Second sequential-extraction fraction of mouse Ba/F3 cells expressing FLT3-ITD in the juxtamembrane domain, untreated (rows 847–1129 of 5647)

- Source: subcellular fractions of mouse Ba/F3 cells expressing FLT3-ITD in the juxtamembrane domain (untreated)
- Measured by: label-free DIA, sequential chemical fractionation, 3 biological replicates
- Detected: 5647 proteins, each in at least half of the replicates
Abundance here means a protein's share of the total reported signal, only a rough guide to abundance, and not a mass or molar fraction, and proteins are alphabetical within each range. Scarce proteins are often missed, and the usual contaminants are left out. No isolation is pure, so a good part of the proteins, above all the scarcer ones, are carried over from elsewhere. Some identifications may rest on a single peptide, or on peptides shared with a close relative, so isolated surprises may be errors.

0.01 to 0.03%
gene	accession	description	known_location
Abi1	Q8CBW3	Abl interactor 1	cytoplasm and nucleus
Abraxas1	Q8BPZ8	BRCA1-A complex subunit Abraxas 1	nucleus
Acap1	Q8K2H4	Arf-GAP with coiled-coil, ANK repeat and PH domain-containing protein 1	recycling endosome membrane
Acly	Q91V92	ATP-citrate synthase	cytoplasm and cytosol
Acp1	Q9D358	Low molecular weight phosphotyrosine protein phosphatase	cytoplasm
Actn1	Q7TPR4	Alpha-actinin-1	cytoplasm and cytoskeleton
Actr1a	P61164	Alpha-centractin	cytoplasm and cytoskeleton
Adssl1	Adssl1		
Ahcy	P50247	Adenosylhomocysteinase	cytoplasm and melanosome
Anapc16	Q9CPV2	Anaphase-promoting complex subunit 16	cytoplasm and nucleus
Anxa1	P10107	Annexin A1	nucleus and cytoplasm
Ap1m1	P35585	AP-1 complex subunit mu-1	Golgi and cytoplasmic vesicle
Aqr	Q8CFQ3	RNA helicase aquarius	nucleus and nucleoplasm
Arid1a	A2BH40	AT-rich interactive domain-containing protein 1A	nucleus
Arl1	P61211	ADP-ribosylation factor-like protein 1	Golgi and membrane
Arrb2	Q91YI4	Beta-arrestin-2	cytoplasm and nucleus
Atic	Q9CWJ9	Bifunctional purine biosynthesis protein ATIC	cytoplasm and cytosol
Atp13a2	Q9CTG6	Polyamine-transporting ATPase 13A2	lysosome and late endosome membrane
Atp1a1	Q8VDN2	Sodium/potassium-transporting ATPase subunit alpha-1	cell membrane and basolateral cell membrane
Atp1b3	P97370	Sodium/potassium-transporting ATPase subunit beta-3	apical cell membrane and basolateral cell membrane
Atp6v1a	P50516	V-type proton ATPase catalytic subunit A	cytoplasm and cytosol
Aurkb	O70126	Aurora kinase B	nucleus and chromosome
Babam1	Q3UI43	BRISC and BRCA1-A complex member 1	cytoplasm and nucleus
C1qbp	O35658	Complement component 1 Q subcomponent-binding protein, mitochondrial	mitochondrion and nucleus
Cap1	P40124	Adenylyl cyclase-associated protein 1	cell membrane
Cbx1	P83917	Chromobox protein homolog 1	nucleus
Cbx5	Q61686	Chromobox protein homolog 5	nucleus and chromosome
Ccdc12	Q8R344	Coiled-coil domain-containing protein 12	
Ccna2	P51943	Cyclin-A2	nucleus and cytoplasm
Cd3eap	Cd3eap		
Cd44	P15379	CD44 antigen	cell membrane and cell projection
Cd47	Q61735	Leukocyte surface antigen CD47	cell membrane
Cdc37	Q61081	Hsp90 co-chaperone Cdc37	cytoplasm
Cdc42	P60766	Cell division control protein 42 homolog	cell membrane and midbody
Cdc73	Q8JZM7	Parafibromin	nucleus
Cdk12	Q14AX6	Cyclin-dependent kinase 12	nucleus
Cdk2	P97377	Cyclin-dependent kinase 2	cytoplasm and cytoskeleton
Cdk9	Q99J95	Cyclin-dependent kinase 9	nucleus and cytoplasm
Cdkn2aip	Q8BI72	CDKN2A-interacting protein	nucleus and nucleoplasm
Cep55	Q8BT07	Centrosomal protein of 55 kDa	cytoplasm and cytoskeleton
Chchd2	Q9D1L0	Coiled-coil-helix-coiled-coil-helix domain-containing protein 2	nucleus and mitochondrion
Chmp1b1	Q99LU0	Charged multivesicular body protein 1B1	cytoplasm and cytosol
Chmp2a	Q9DB34	Charged multivesicular body protein 2a	late endosome membrane and cytoplasm
Chmp4b	Q9D8B3	Charged multivesicular body protein 4b	cytoplasm and cytosol
Chtf8	P0CG15	Chromosome transmission fidelity protein 8 homolog	nucleus
Cnot1	Q6ZQ08	CCR4-NOT transcription complex subunit 1	cytoplasm and p-body
Colgalt1	Q8K297	Procollagen galactosyltransferase 1	endoplasmic reticulum
Commd7	Q8BG94	COMM domain-containing protein 7	cytoplasmic vesicle
Cops2	P61202	COP9 signalosome complex subunit 2	cytoplasm and nucleus
Cops5	O35864	COP9 signalosome complex subunit 5	cytoplasm and cytosol
Cops8	Q8VBV7	COP9 signalosome complex subunit 8	cytoplasm and nucleus
Cpsf4	Q8BQZ5	Cleavage and polyadenylation specificity factor subunit 4	nucleus
Crnkl1	P63154	Crooked neck-like protein 1	nucleus
Cs	Q9CZU6	Citrate synthase, mitochondrial	mitochondrion
Ctbp2	P56546	C-terminal-binding protein 2	nucleus and synapse
Cwc27	Q3TKY6	Spliceosome-associated protein CWC27 homolog	nucleus
Cxxc1	Q9CWW7	CXXC-type zinc finger protein 1	nucleus
Cyfip1	Q7TMB8	Cytoplasmic FMR1-interacting protein 1	cytoplasm and perinuclear region
Cyfip2	Q5SQX6	Cytoplasmic FMR1-interacting protein 2	cytoplasm and nucleus
Dctn1	O08788	Dynactin subunit 1	cytoplasm and cytoskeleton
Dhx16	Dhx16		
Dido1	Q8C9B9	Death-inducer obliterator 1	cytoplasm and nucleus
Dpy30	Q99LT0	Protein dpy-30 homolog	nucleus and Golgi
Dynll1	P63168	Dynein light chain 1, cytoplasmic	cytoplasm and cytoskeleton
Edc4	Q3UJB9	Enhancer of mRNA-decapping protein 4	cytoplasm and p-body
Eea1	Q8BL66	Early endosome antigen 1	cytoplasm and early endosome membrane
Eed	Q921E6	Polycomb protein EED	nucleus and chromosome
Eef1a2	P62631	Elongation factor 1-alpha 2	endoplasmic reticulum
Eefsec	Q9JHW4	Selenocysteine-specific elongation factor	cytoplasm and nucleus
Eif3h	Q91WK2	Eukaryotic translation initiation factor 3 subunit H	cytoplasm
Eif4a2	P10630	Eukaryotic initiation factor 4A-II	
Eif5	P59325	Eukaryotic translation initiation factor 5	cytoplasm
Elob	P62869	Elongin-B	nucleus
Emg1	O35130	Ribosomal RNA small subunit methyltransferase NEP1	nucleus and nucleolus
Eml3	Q8VC03	Echinoderm microtubule-associated protein-like 3	cytoplasm and cytoskeleton
Eny2	Q9JIX0	Transcription and mRNA export factor ENY2	nucleus and nucleoplasm
Eps15l1	Q60902	Epidermal growth factor receptor substrate 15-like 1	cell membrane and nucleus
Ero1a	Q8R180	ERO1-like protein alpha	endoplasmic reticulum and Golgi
Erp29	P57759	Endoplasmic reticulum resident protein 29	endoplasmic reticulum and melanosome
Fabp5	Q05816	Fatty acid-binding protein 5	cytoplasm and nucleus
Fam45a	Fam45a		
Fam49b	Fam49b		
Fat1	Fat1		
Fkbp15	Q6P9Q6	FK506-binding protein 15	cytoplasm and cell projection
Fli1	P26323	Friend leukemia integration 1 transcription factor	nucleus
Flnb	Q80X90	Filamin-B	cytoplasm and cell cortex
Foxp1	P58462	Forkhead box protein P1	nucleus
Frk	Q922K9	Tyrosine-protein kinase FRK	cytoplasm and nucleus
G3bp2	P97379	Ras GTPase-activating protein-binding protein 2	cytoplasm and stress granule
Galk1	Q9R0N0	Galactokinase	
Gar1	Q9CY66	H/ACA ribonucleoprotein complex subunit 1	nucleus and nucleolus
Gart	Q64737	Trifunctional purine biosynthetic protein adenosine-3	
Glud1	P26443	Glutamate dehydrogenase 1, mitochondrial	mitochondrion and endoplasmic reticulum
Gng12	Q9DAS9	Guanine nucleotide-binding protein G(I)/G(S)/G(O) subunit gamma-12	cell membrane
Gspt1	Q8R050	Eukaryotic peptide chain release factor GTP-binding subunit ERF3A	
Gtf2e2	Q9D902	General transcription factor IIE subunit 2	nucleus
Gtf2f1	Q3THK3	General transcription factor IIF subunit 1	nucleus
Gtf3c1	Q8K284	General transcription factor 3C polypeptide 1	nucleus
Gtf3c3	Gtf3c3		
Hdac6	Q9Z2V5	Protein deacetylase HDAC6	cytoplasm and cytoskeleton
Hdgfl2	Q3UMU9	Hepatoma-derived growth factor-related protein 2	cytoplasm and nucleus
Hexb	P20060	Beta-hexosaminidase subunit beta	lysosome and cytoplasmic vesicle
Hp1bp3	Q3TEA8	Heterochromatin protein 1-binding protein 3	nucleus and chromosome
Hsd17b10	O08756	3-hydroxyacyl-CoA dehydrogenase type-2	mitochondrion
Hsph1	Q61699	Heat shock protein 105 kDa	cytoplasm and nucleus
Htatsf1	Q8BGC0	17S U2 SnRNP complex component HTATSF1	nucleus and chromosome
Ifi35	Q9D8C4	Interferon-induced 35 kDa protein homolog	cytoplasm and nucleus
Ifitm3	Q9CQW9	Interferon-induced transmembrane protein 3	cell membrane and late endosome membrane
Impdh2	P24547	Inosine-5'-monophosphate dehydrogenase 2	cytoplasm and nucleus
Ints10	Q8K2A7	Integrator complex subunit 10	nucleus
Ints5	Q8CHT3	Integrator complex subunit 5	nucleus and cytoplasm
Ints7	Q7TQK1	Integrator complex subunit 7	nucleus and chromosome
Ints8	Q80V86	Integrator complex subunit 8	nucleus and chromosome
Itsn2	Q9Z0R6	Intersectin-2	cytoplasm
Jade3	Q6IE82	Protein Jade-3	
Jund	P15066	Transcription factor JunD	nucleus
Kars	Kars		
Kdm4b	Q91VY5	Lysine-specific demethylase 4B	nucleus
Kif11	Q6P9P6	Kinesin-like protein KIF11	cytoplasm and cytoskeleton
Kif16b	B1AVY7	Kinesin-like protein KIF16B	cytoplasm and cytoskeleton
Kifc5b	Kifc5b		
Kin	Q8K339	DNA/RNA-binding protein KIN17	nucleus and cytoplasm
Kpna1	Q60960	Importin subunit alpha-5	cytoplasm and nucleus
Lasp1	Q61792	LIM and SH3 domain protein 1	cytoplasm and cell cortex
Lcp2	Q60787	Lymphocyte cytosolic protein 2	cytoplasm
Lig3	P97386	DNA ligase 3	nucleus
Lmna	P48678	Prelamin-A/C	nucleus and nucleoplasm
Lrch4	Q921G6	Leucine-rich repeat and calponin homology domain-containing protein 4	cell membrane
Lsg1	Q3UM18	Large subunit GTPase 1 homolog	cytoplasm and endoplasmic reticulum
Lsm12	Q9D0R8	Protein LSM12	cytoplasm
Lta4h	P24527	Leukotriene A-4 hydrolase	cytoplasm
Man2b1	O09159	Lysosomal alpha-mannosidase	lysosome
Mapk15	Q80Y86	Mitogen-activated protein kinase 15	cytoplasm and cytoskeleton
Mat2a	Q3THS6	S-adenosylmethionine synthase isoform type-2	
Max	P28574	Protein max	nucleus and cell projection
Mbd2	Q9Z2E1	Methyl-CpG-binding domain protein 2	nucleus and chromosome
Mcm2	P97310	DNA replication licensing factor MCM2	nucleus and chromosome
Mcm3	P25206	DNA replication licensing factor MCM3	nucleus and chromosome
Mcm7	Q61881	DNA replication licensing factor MCM7	nucleus and chromosome
Mdn1	Mdn1		
Mecom	P14404	Histone-lysine N-methyltransferase MECOM	nucleus and cytoplasm
Med1	Q925J9	Mediator of RNA polymerase II transcription subunit 1	nucleus
Med14	A2ABV5	Mediator of RNA polymerase II transcription subunit 14	nucleus
Med15	Q924H2	Mediator of RNA polymerase II transcription subunit 15	cytoplasm and nucleus
Med16	Q6PGF3	Mediator of RNA polymerase II transcription subunit 16	nucleus
Med24	Q99K74	Mediator of RNA polymerase II transcription subunit 24	nucleus
Mki67	E9PVX6	Proliferation marker protein Ki-67	chromosome and nucleus
Mrpl12	Q9DB15	Large ribosomal subunit protein bL12m	mitochondrion
Myef2	Q8C854	Myelin expression factor 2	nucleus
Naa15	Q80UM3	N-alpha-acetyltransferase 15, NatA auxiliary subunit	cytoplasm and nucleus
Naa50	Q6PGB6	N-alpha-acetyltransferase 50	cytoplasm and nucleus
Napa	Q9DB05	Alpha-soluble NSF attachment protein	cell membrane
Ncapd3	Q6ZQK0	Condensin-2 complex subunit D3	nucleus
Nckap1l	Q8K1X4	Nck-associated protein 1-like	membrane and cytoplasm
Nelfe	P19426	Negative elongation factor E	nucleus and chromosome
Nop16	Q9CPT5	Nucleolar protein 16	nucleus and nucleolus
Nop2	Q922K7	28S rRNA (cytosine-C(5))-methyltransferase	nucleus and nucleolus
Nop56	Q9D6Z1	Nucleolar protein 56	nucleus and nucleolus
Nop58	Q6DFW4	Nucleolar protein 58	nucleus and nucleolus
Nucb1	Q02819	Nucleobindin-1	Golgi and cytoplasm
Nudc	O35685	Nuclear migration protein nudC	cytoplasm and cytoskeleton
Nudt16	Q6P3D0	U8 snoRNA-decapping enzyme	nucleus and nucleolus
Nxf1	Q99JX7	Nuclear RNA export factor 1	nucleus and nucleoplasm
Oard1	Q8R5F3	ADP-ribose glycohydrolase OARD1	nucleus and nucleoplasm
Oat	P29758	Ornithine aminotransferase, mitochondrial	mitochondrion
Pabpc4	Pabpc4		
Pacs1	Q8K212	Phosphofurin acidic cluster sorting protein 1	Golgi
Pdcd5	P56812	Programmed cell death protein 5	
Pdlim7	Q3TJD7	PDZ and LIM domain protein 7	cytoplasm and cytoskeleton
Pfkl	P12382	ATP-dependent 6-phosphofructokinase, liver type	cytoplasm
Phf6	Q9D4J7	PHD finger protein 6	nucleus and nucleolus
Picalm	Q7M6Y3	Phosphatidylinositol-binding clathrin assembly protein	cell membrane and membrane
Plaa	P27612	Phospholipase A-2-activating protein	nucleus and cytoplasm
Polb	Q8K409	DNA polymerase beta	nucleus and cytoplasm
Pold1	P52431	DNA polymerase delta catalytic subunit	nucleus
Polr1a	O35134	DNA-directed RNA polymerase I subunit RPA1	nucleus and nucleolus
Polr1b	P70700	DNA-directed RNA polymerase I subunit RPA2	nucleus and nucleolus
Ppie	Q9QZH3	Peptidyl-prolyl cis-trans isomerase E	nucleus
Ppig	A2AR02	Peptidyl-prolyl cis-trans isomerase G	nucleus
Ppil1	Q9D0W5	Peptidyl-prolyl cis-trans isomerase-like 1	nucleus
Ppil2	Q9D787	RING-type E3 ubiquitin-protein ligase PPIL2	nucleus
Ppil4	Q9CXG3	Peptidyl-prolyl cis-trans isomerase-like 4	nucleus
Ppip5k2	Q6ZQB6	Inositol hexakisphosphate and diphosphoinositol-pentakisphosphate kinase 2	cytoplasm and cytosol
Ppp1cc	P63087	Serine/threonine-protein phosphatase PP1-gamma catalytic subunit	cytoplasm and nucleus
Prkar2b	P31324	cAMP-dependent protein kinase type II-beta regulatory subunit	cytoplasm and cell membrane
Psma2	P49722	Proteasome subunit alpha type-2	cytoplasm and nucleus
Psma4	Q9R1P0	Proteasome subunit alpha type-4	cytoplasm and nucleus
Psma5	Q9Z2U1	Proteasome subunit alpha type-5	cytoplasm and nucleus
Psma6	Q9QUM9	Proteasome subunit alpha type-6	cytoplasm and nucleus
Psma7	Q9Z2U0	Proteasome subunit alpha type-7	cytoplasm and nucleus
Psmb2	Q9R1P3	Proteasome subunit beta type-2	cytoplasm and nucleus
Psmb4	P99026	Proteasome subunit beta type-4	cytoplasm and nucleus
Psmc1	P62192	26S proteasome regulatory subunit 4	cytoplasm and nucleus
Psmc2	P46471	26S proteasome regulatory subunit 7	cytoplasm
Psmc3	O88685	26S proteasome regulatory subunit 6A	cytoplasm and nucleus
Psmc3ip	O35047	Homologous-pairing protein 2 homolog	nucleus
Psmc5	P62196	26S proteasome regulatory subunit 8	cytoplasm and nucleus
Psmd1	Q3TXS7	26S proteasome non-ATPase regulatory subunit 1	
Psmd14	O35593	26S proteasome non-ATPase regulatory subunit 14	
Psmd4	O35226	26S proteasome non-ATPase regulatory subunit 4	
Psme1	P97371	Proteasome activator complex subunit 1	
Ptpn2	Q06180	Tyrosine-protein phosphatase non-receptor type 2	endoplasmic reticulum and nucleus
Ptprc	P06800	Receptor-type tyrosine-protein phosphatase C	cell membrane and membrane raft
Rab14	Q91V41	Ras-related protein Rab-14	recycling endosome and early endosome membrane
Rab5c	P35278	Ras-related protein Rab-5C	cell membrane and early endosome membrane
Rae1	Q8C570	mRNA export factor	cytoplasm and nucleus
Rbm42	Q91V81	RNA-binding protein 42	nucleus and cytoplasm
Rbm5	Q91YE7	RNA-binding protein 5	nucleus
Rbm8a	Q9CWZ3	RNA-binding protein 8A	nucleus and cytoplasm
Rfc1	P35601	Replication factor C subunit 1	nucleus
Rif1	Q6PR54	Telomere-associated protein RIF1	nucleus and chromosome
Ring1	O35730	E3 ubiquitin-protein ligase RING1	nucleus
Riox2	Q8CD15	Ribosomal oxygenase 2	nucleus and nucleolus
Rnmt	Q9D0L8	mRNA cap guanine-N(7) methyltransferase	nucleus
Rpa2	Q62193	Replication protein A 32 kDa subunit	nucleus and pml body
Rpl37a	P61514	Large ribosomal subunit protein eL43	cytoplasm
Rps27l	Q6ZWY3	Small ribosomal subunit protein eS27-like	
Rps29	P62274	Small ribosomal subunit protein uS14	cytoplasm and cytosol
Rsrc2	A2RTL5	Arginine/serine-rich coiled-coil protein 2	
Rtn3	Q9ES97	Reticulon-3	endoplasmic reticulum and Golgi
Rtn4	Q99P72	Reticulon-4	endoplasmic reticulum and cell membrane
Safb	D3YXK2	Scaffold attachment factor B1	nucleus
Samm50	Q8BGH2	Sorting and assembly machinery component 50 homolog	mitochondrion and cytoplasm
Sbds	P70122	Ribosome maturation protein SBDS	cytoplasm and nucleus
Scin	Q60604	Scinderin	cytoplasm and cytoskeleton
Sec24a	Q3U2P1	Protein transport protein Sec24A	cytoplasmic vesicle and copii-coated vesicle membrane
Sec24b	Sec24b		
Sep-08	Sep-08		
Sin3a	Q60520	Paired amphipathic helix protein Sin3a	nucleus and nucleolus
Sipa1l1	Q8C0T5	Signal-induced proliferation-associated 1-like protein 1	cytoplasm and cytoskeleton
Skap2	Q3UND0	Src kinase-associated phosphoprotein 2	cytoplasm
Slc3a2	P10852	Amino acid transporter heavy chain SLC3A2	apical cell membrane and cell membrane
Slc4a1ap	Slc4a1ap		
Snrnp27	Q8K194	U4/U6.U5 small nuclear ribonucleoprotein 27 kDa protein	nucleus
Snx12	O70493	Sorting nexin-12	membrane
Snx5	Q9D8U8	Sorting nexin-5	endosome and early endosome
Specc1l	Q2KN98	Cytospin-A	cytoplasm and cytoskeleton
Spp1	P10923	Osteopontin	secreted
Srm	Q64674	Spermidine synthase	
Stk10	O55098	Serine/threonine-protein kinase 10	cell membrane
Stk24	Q99KH8	Serine/threonine-protein kinase 24	cytoplasm and nucleus
Sugp1	Q8CH02	SURP and G-patch domain-containing protein 1	nucleus
Sugt1	Q9CX34	Protein SGT1 homolog	cytoplasm and nucleus
Supt16	Supt16		
Taldo1	Q93092	Transaldolase	nucleus and cytoplasm
Tars	Tars		
Tex30	Q3TUU5	Testis-expressed protein 30	
Tfip11	Q9ERA6	Tuftelin-interacting protein 11	cytoplasm and nucleus
Tgfb1	P04202	Transforming growth factor beta-1 proprotein	secreted and extracellular space
Thoc1	Q8R3N6	THO complex subunit 1	nucleus and nucleoplasm
Tmed10	Q9D1D4	Transmembrane emp24 domain-containing protein 10	endoplasmic reticulum and Golgi
Tmod3	Q9JHJ0	Tropomodulin-3	cytoplasm and cytoskeleton
Top2b	Q64511	DNA topoisomerase 2-beta	nucleus and nucleolus
Tpd52l2	Q9CYZ2	Tumor protein D54	
Tpm1	P58771	Tropomyosin alpha-1 chain	cytoplasm and cytoskeleton
Trap1	Q9CQN1	Heat shock protein 75 kDa, mitochondrial	mitochondrion
Trip12	G5E870	E3 ubiquitin-protein ligase TRIP12	nucleus and nucleoplasm
Tssc4	Q9JHE7	U5 small nuclear ribonucleoprotein TSSC4	nucleus and cytoplasm
Tufm	Q8BFR5	Elongation factor Tu, mitochondrial	mitochondrion
Twistnb	Twistnb		
Txnl4a	P83877	Thioredoxin-like protein 4A	nucleus
Ube2a	Q9Z255	Ubiquitin-conjugating enzyme E2 A	late endosome and lysosome
Ube2d3	P61079	Ubiquitin-conjugating enzyme E2 D3	cell membrane and endosome membrane
Upf1	Q9EPU0	Regulator of nonsense transcripts 1	cytoplasm and p-body
Usp48	Q3V0C5	Ubiquitin carboxyl-terminal hydrolase 48	cytoplasm and nucleus
Usp7	Q6A4J8	Ubiquitin carboxyl-terminal hydrolase 7	nucleus and cytoplasm
Vps35l	Q8BWQ6	VPS35 endosomal protein-sorting factor-like	membrane and endosome
Wac	Q924H7	WW domain-containing adapter protein with coiled-coil	nucleus
Washc3	Q9CR27	WASH complex subunit 3	early endosome
Wdfy4	E9Q2M9	WD repeat- and FYVE domain-containing protein 4	early endosome and endoplasmic reticulum
Wdr33	Q8K4P0	pre-mRNA 3' end processing protein WDR33	nucleus
Wdr61	Wdr61		
Wfs1	P56695	Wolframin	endoplasmic reticulum and cytoplasmic vesicle
Wiz	O88286	Protein Wiz	nucleus
Xab2	Q9DCD2	Pre-mRNA-splicing factor SYF1	nucleus
Xpnpep1	Q6P1B1	Xaa-Pro aminopeptidase 1	cytoplasm and cytosol
Ybx3	Q9JKB3	Y-box-binding protein 3	cytoplasm and nucleus
Ythdf2	Q91YT7	YTH domain-containing family protein 2	cytoplasm and cytosol
Ythdf3	Q8BYK6	YTH domain-containing family protein 3	cytoplasm and cytosol
Zc3h4	Q6ZPZ3	Zinc finger CCCH domain-containing protein 4	chromosome
Zfpm1	O35615	Zinc finger protein ZFPM1	nucleus
Zmat2	Q9CPW7	Zinc finger matrin-type protein 2	nucleus
Znf609	Q8BZ47	Zinc finger protein 609	nucleus